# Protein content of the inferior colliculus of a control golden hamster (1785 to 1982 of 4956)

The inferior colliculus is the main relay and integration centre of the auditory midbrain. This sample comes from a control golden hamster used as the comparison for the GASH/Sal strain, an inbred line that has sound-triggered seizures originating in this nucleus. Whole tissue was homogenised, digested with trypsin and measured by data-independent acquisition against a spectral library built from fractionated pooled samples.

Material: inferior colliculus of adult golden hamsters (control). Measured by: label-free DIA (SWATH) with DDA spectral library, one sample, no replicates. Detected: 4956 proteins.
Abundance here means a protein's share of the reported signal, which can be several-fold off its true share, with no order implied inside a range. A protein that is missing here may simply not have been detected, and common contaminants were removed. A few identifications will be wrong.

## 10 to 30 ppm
• A0A1U7QFA6
• A0A1U7QFY7
• A0A1U7QGD1
• A0A1U7QKF2
• A0A1U7QRN3
• A0A1U7QSR7
• A0A1U7QU32
• A0A1U7QY45
• A0A1U7R5B2
• A0A1U7R5M2
• A0A1U7R5X7
• A0A1U7RH93
• A0A1U8BEB6
• A0A1U8BUM7
• A0A1U8CLV4
• A0A1U8CN93
• A0A1U8CP78
• A0A1U8CR29
• A0A1U8CRB0
• A0A1U8D2M8
• A0A3Q0CDT6
• A0A3Q0CEF1
• A0A3Q0CFB6
• A0A3Q0CFI9
• A0A3Q0CGJ5
• A0A3Q0CJ94
• A0A3Q0CNP1
• A0A3Q0CP99
• A0A3Q0CPH8
• A0A3Q0CPZ2
• A0A3Q0CUL2
• A0A3Q0CVQ2
• A0A3Q0CZW3
• A0A3Q0D101
• A0A3Q0D1N5
• A0A3Q0D2E6
• A0A3Q0D3B2
• A0A3Q0D7S5
• A0A3Q0D8D1
• A0A3Q0D8J7
• A0A3Q0D956
• A0A3Q0D9U5
• A0A3Q0DA75
• A0A3Q0DAQ4
• A0A3Q0DAW0
• A0A3Q0DF64
• A0A3Q0DFE7
• A0A3Q0DFH4
• A0A3Q0DG21
• A0A3Q0DGM2
• Aars2 (Alanine--tRNA ligase) [A0A1U7Q809]
• Abhd16a (Phosphatidylserine lipase ABHD16A) [A0A1U7RE48]
• Adk (adenosine kinase) [A0A1U7R170]
• Adprh (ADP-ribosylhydrolase ARH1) [A0A1U7QDD4]
• Ahsg (Alpha-2-HS-glycoprotein) [A0A1U8BVC5]
• Ampd3 (AMP deaminase) [A0A1U7QBV3]
• Ap3m1 (AP-3 complex subunit mu-1) [A0A1U7QPX1]
• Apex1 (DNA repair nuclease/redox regulator APEX1) [A0A1U8CQJ9]
• Arf6 (ADP-ribosylation factor 6) [A0A3Q0CW99]
• Arfgef2 (Brefeldin A-inhibited guanine nucleotide-exchange protein 2) [A0A1U7QL10]
• Arfgef3 (Brefeldin A-inhibited guanine nucleotide-exchange protein 3 isoform X2) [A0A1U7Q3J3]
• Armc10 (Armadillo repeat-containing protein 10 isoform X1) [A0A1U7R4J4]
• Arpc5 (Actin-related protein 2/3 complex subunit 5) [A0A1U7QR71]
• ASNS (Asparagine synthetase [glutamine-hydrolyzing]) [P17714]
• Aspa (Aspartoacylase) [A0A1U7Q8B1]
• Astn1 (Astrotactin-1 isoform X2) [A0A1U7QFT1]
• Bckdhb (2-oxoisovalerate dehydrogenase subunit beta, mitochondrial) [A0A1U7QV68]
• Bcr (Breakpoint cluster region protein isoform X1) [A0A1U7QC63]
• Bola1 (BolA-like protein 1) [A0A1U7R9X4]
• Bola2b (BolA-like protein 2) [A0A1U7Q6T0]
• C1JJG4 (Gamma actin cytoplasmic 1)
• Cacna2d2 (Voltage-dependent calcium channel subunit alpha-2/delta-2 isoform X8) [A0A1U7QIZ3]
• Cacng3 (Voltage-dependent calcium channel gamma-3 subunit) [A0A1U7Q308]
• Caprin1 (Caprin-1) [A0A1U7QF88]
• Cdr2l (Cerebellar degeneration-related protein 2-like isoform X1) [A0A1U7QB11]
• Coq3 (Ubiquinone biosynthesis O-methyltransferase, mitochondrial) [A0A1U7Q717]
• Cpne1 (Copine-1) [A0A1U8CUP5]
• Cstb (Cystatin-B) [A0A1U7RHD6]
• Ctnnd1 (Catenin delta-1 isoform X8) [A0A1U8CB49]
• Cygb (Cytoglobin) [A0A1U7QAY4]
• DAD1 (Dolichyl-diphosphooligosaccharide--protein glycosyltransferase subunit DAD1) [P61806]
• Dcaf7 (DDB1- and CUL4-associated factor 7) [A0A1U7QDK6]
• Dnajb1 (DnaJ homolog subfamily B member 1) [A0A1U7R4Z4]
• Dpm1 (Dolichol-phosphate mannosyltransferase subunit 1) [A0A1U7QWB3]
• Dpp10 (Inactive dipeptidyl peptidase 10 isoform X1) [A0A1U7QIY7]
• Dtnb (Dystrobrevin) [A0A1U8CI30]
• Emc1 (ER membrane protein complex subunit 1) [A0A1U8CLY4]
• Entpd2 (Ectonucleoside triphosphate diphosphohydrolase 2) [A0A1U7RBJ5]
• Erlin2 (Erlin) [A0A1U7QFP2]
• Exoc2 (Exocyst complex component 2) [A0A1U7Q783]
• Exoc7 (Exocyst complex component 7) [A0A1U7QL78]
• Faah (Fatty-acid amide hydrolase 1) [A0A1U7QPX4]
• Fah (Fumarylacetoacetase) [A0A1U7QRV5]
• Fgf12 (Fibroblast growth factor) [A0A1U7Q7B3]
• Fhl1 (Four and a half LIM domains protein 1) [A0A1U7R2T5]
• Flnb (LOW QUALITY PROTEIN: filamin-B) [A0A1U7QYL1]
• G3bp1 (Ras GTPase-activating protein-binding protein 1) [A0A1U7QK87]
• Gnpda2 (Glucosamine-6-phosphate isomerase) [A0A1U7QI17]
• GRK2 (Beta-adrenergic receptor kinase 1) [Q64682]
• Grm3 (Metabotropic glutamate receptor 3) [A0A1U7QYC4]
• Hacd3 (Very-long-chain (3R)-3-hydroxyacyl-CoA dehydratase) [A0A1U7QN04]
• Hagh (Hydroxyacylglutathione hydrolase, mitochondrial) [A0A1U7QV84]
• Hcn2 (Potassium/sodium hyperpolarization-activated cyclic nucleotide-gated channel 2 isoform X1) [A0A3Q0DCI7]
• Hdac2 (Histone deacetylase 2) [A0A1U7QRS2]
• Hddc3 (Guanosine-3',5'-bis(diphosphate) 3'-pyrophosphohydrolase MESH1) [A0A1U7QZD1]
• Hdhd3 (Haloacid dehalogenase-like hydrolase domain-containing protein 3) [A0A1U7QXK1]
• Hmgcs1 (Hydroxymethylglutaryl-CoA synthase) [A0A1U8CQH7]
• Hnrnpdl (Heterogeneous nuclear ribonucleoprotein D-like isoform X2) [A0A1U7QKQ3]
• Hnrnpf (Heterogeneous Nuclear ribonucleoprotein F) [A0A1U8BEQ4]
• Hnrnph3 (Heterogeneous nuclear ribonucleoprotein H3 isoform X1) [A0A1U7QC88]
• Hook3 (Protein Hook homolog 3) [A0A1U8BS01]
• Hyi (Putative hydroxypyruvate isomerase) [A0A1U7R9B7]
• Ipo4 (Importin-4) [A0A1U7QTG1]
• Iqgap1 (Ras GTPase-activating-like protein IQGAP1) [A0A1U7QNY2]
• Itpa (Inosine triphosphate pyrophosphatase) [A0A1U7Q9A8]
• Lama5 (Laminin subunit alpha-5) [A0A1U7QLD6]
• Larp1 (La-related protein 1) [A0A1U7Q8M6]
• Lnpk (Endoplasmic reticulum junction formation protein lunapark) [A0A1U7QFX0]
• LOC101822827 (Cysteine-rich protein 2) [A0A1U7QKZ6]
• LOC101834925 (A-kinase anchor protein SPHKAP isoform X1) [A0A1U7R9N6]
• LOC101837372 (SRA stem-loop-interacting RNA-binding protein, mitochondrial) [A0A1U7R9H6]
• LOC101841064 (Large ribosomal subunit protein eL38) [A0A1U7QLQ1]
• LOC101843348 (Coronin) [A0A1U7QLY3]
• LOC101843542 (Sodium channel protein) [A0A3Q0D712]
• LOC101844346 (Small nuclear ribonucleoprotein F) [A0A1U7Q3J8]
• Lrrc57 (Leucine-rich repeat-containing protein 57) [A0A1U7QB66]
• Lrrc59 (Leucine-rich repeat-containing protein 59) [A0A1U7QYS6]
• Lynx1 (Ly-6/neurotoxin-like protein 1) [A0A1U8CL48]
• Macrod1 (ADP-ribose glycohydrolase MACROD1 isoform X3) [A0A1U7Q672]
• Mblac2 (Acyl-coenzyme A thioesterase MBLAC2) [A0A1U7Q856]
• Mcts1 (Malignant T-cell-amplified sequence) [A0A1U7QXK0]
• Mras (Ras-related protein M-Ras) [A0A1U8C485]
• Msn (Moesin) [A0A1U7QUH9]
• Mtx1 (Metaxin-1) [A0A1U7R618]
• ND5 (NADH-ubiquinone oxidoreductase chain 5) [C9VZR7]
• Ndufaf1 (Complex I intermediate-associated protein 30, mitochondrial) [A0A1U7Q314]
• Necab2 (N-terminal EF-hand calcium-binding protein 2 isoform X2) [A0A1U7QG03]
• Nit1 (Deaminated glutathione amidase) [A0A1U7RFT6]
• Nme3 (Nucleoside diphosphate kinase) [A0A1U7R5W4]
• Nol3 (Nucleolar protein 3 isoform X2) [A0A1U8CBU4]
• Nudt11 (diphosphoinositol-polyphosphate diphosphatase) [A0A1U8CVS8]
• Olfm1 (Noelin isoform X1) [A0A1U7R415]
• Osbpl2 (Oxysterol-binding protein) [A0A1U7QWG1]
• Pak3 (Serine/threonine-protein kinase PAK 3) [A0A1U8CEB2]
• Pcyt2 (Ethanolamine-phosphate cytidylyltransferase) [A0A1U7QD42]
• Pgm3 (Phosphoacetylglucosamine mutase) [A0A1U7QSE1]
• Pitpnc1 (Cytoplasmic phosphatidylinositol transfer protein 1) [A0A1U7QLD9]
• Plxnb2 (Plexin-B2) [A0A1U8BSZ7]
• Pmpca (Mitochondrial-processing peptidase subunit alpha) [A0A1U7QYF4]
• Ppp1r9a (Neurabin-1) [A0A1U8CQS0]
• Ppp1r9b (Neurabin-2) [A0A1U7QW23]
• Praf2 (PRA1 family protein) [A0A1U7QSK2]
• Prepl (Prolyl endopeptidase) [A0A1U7QN02]
• Prex1 (Phosphatidylinositol 3,4,5-trisphosphate-dependent Rac exchanger 1 protein) [A0A1U7QW97]
• Prpsap1 (Phosphoribosyl pyrophosphate synthase-associated protein 1 isoform X1) [A0A1U7QDA1]
• Ptbp2 (Polypyrimidine tract-binding protein 2) [A0A1U7QE78]
• Pvalb (Parvalbumin) [A0A1U8BK18]
• Rab11fip5 (Rab11 family-interacting protein 5) [A0A1U7QCP5]
• Rab12 (small monomeric GTPase) [A0A1U7QZN3]
• Rabep1 (Rab GTPase-binding effector protein 1 isoform X1) [A0A1U7QA13]
• Rapgef2 (Rap guanine nucleotide exchange factor 2) [A0A1U8CBR1]
• Reep2 (Receptor expression-enhancing protein) [A0A1U8CX98]
• Rps15a (Small ribosomal subunit protein uS8) [A0A1U7QBT3]
• Rras2 (Ras-related protein R-Ras2) [A0A1U7QN56]
• Rsu1 (Ras suppressor protein 1) [A0A1U7QXM5]
• Sae1 (SUMO-activating enzyme subunit 1) [A0A1U7QUT4]
• Slc16a1 (Monocarboxylate transporter 1) [A0A1U7QX51]
• Slc25a10 (Mitochondrial dicarboxylate carrier) [A0A1U7Q5G7]
• Slc4a1 (Anion exchange protein) [A0A1U7QDP3]
• Snrnp70 (U1 small nuclear ribonucleoprotein 70 kDa) [A0A1U8CV31]
• Snrpg (Small nuclear ribonucleoprotein G) [A0A1U7QNB4]
• Soga3 (Protein SOGA3 isoform X1) [A0A1U8BHG9]
• Sorl1 (Sortilin-related receptor) [A0A1U7QMW1]
• Sparc (SPARC) [A0A1U8BUL8]
• Srm (Spermidine synthase) [A0A1U7QUF2]
• Strn (Striatin) [A0A1U7QSB0]
• Tbc1d24 (TBC1 domain family member 24) [A0A1U8CN59]
• Tbcc (Tubulin-specific chaperone C) [A0A1U7Q826]
• Tecpr1 (Tectonin beta-propeller repeat-containing protein 1) [A0A1U7QVH9]
• Tecr (Very-long-chain enoyl-CoA reductase) [A0A1U7QZ75]
• Thtpa (Thiamine-triphosphatase) [A0A1U8CYA7]
• Tjp2 (Tight junction protein ZO-2 isoform X4) [A0A1U7Q607]
• Tkfc (Triokinase/FMN cyclase) [A0A1U8BZB4]
• Tmed9 (Transmembrane emp24 domain-containing protein 9) [A0A1U7QGD6]
• Tmx1 (Thioredoxin-related transmembrane protein 1) [A0A1U7QR13]
• Tmx2 (Thioredoxin-related transmembrane protein 2) [A0A1U7QD98]
• Tprg1l (Tumor protein p63-regulated gene 1-like protein) [A0A1U7QUB0]
• Trappc3 (Trafficking protein particle complex subunit) [A0A1U8CV59]
• Tsc1 (Hamartin isoform X1) [A0A1U7QT42]
• Tsta3 (GDP-L-fucose synthase) [A0A1U8CMB8]
• Ttc1 (Tetratricopeptide repeat protein 1) [A0A1U7QGU7]
• Txndc12 (Thioredoxin domain-containing protein 12) [A0A1U7Q7V1]
• U2af1 (Splicing factor U2AF 35 kDa subunit isoform X1) [A0A1U7QMJ3]
• Ublcp1 (Ubiquitin-like domain-containing CTD phosphatase 1) [A0A1U7QSB4]
• Ufm1 (Ubiquitin-fold modifier 1) [A0A1U7R1F0]
• Vgf (LOW QUALITY PROTEIN: neurosecretory protein VGF) [A0A1U8CCK3]
• Vma21 (Vacuolar ATPase assembly integral membrane protein VMA21 isoform X2) [A0A1U7R2U0]
• Zw10 (Centromere/kinetochore protein zw10 homolog) [A0A1U7Q594]